# GNPAT, Dihydroxyacetone phosphate acyltransferase in Macaca fascicularis

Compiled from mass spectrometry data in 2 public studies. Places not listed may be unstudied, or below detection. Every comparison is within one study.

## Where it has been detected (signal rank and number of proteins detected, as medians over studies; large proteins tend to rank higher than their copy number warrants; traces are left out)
- sperm; #550 of 1500 (1 study)
- spinal cord; #3100 of 5200 (1 study)
- cerebral cortex; #3200 of 5300 (1 study)